Title: PYCR1 (Pyrroline-5-carboxylate reductase 1, mitochondrial), Bos taurus

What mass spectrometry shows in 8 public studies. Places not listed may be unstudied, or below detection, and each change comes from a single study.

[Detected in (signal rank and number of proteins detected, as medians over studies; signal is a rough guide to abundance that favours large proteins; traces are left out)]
• endometrial epithelial cells	rank 450 of 1700 (1 study)
• granulosa cells	rank 1300 of 4100 (1 study)
• rumen epithelium	rank 1300 of 3000 (1 study)
• myoblasts	rank 1600 of 4800 (1 study)
• anterior pituitary	rank 1600 of 3800 (1 study)
• MDBK cells	rank 1500 of 3100 (1 study)
• cumulus cells	rank 1300 of 2100 (1 study)
• MDBK cells (Bos taurus with Caprine alphaherpesvirus 1)	rank 1600 of 3100 (1 study)

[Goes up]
• conventional differentiation medium vs undifferentiated myoblasts in myoblast medium [primary bovine myoblast lines derived from skeletal muscle and expanded in culture]: 1.9× (n=2)
• pokeweed mitogen (48 h) vs unstimulated, in BNP immune deviant cows [peripheral blood lymphocytes of cows whose calves had bovine neonatal pancytopenia (immune deviant phenotype)]: 6.5× (n=2)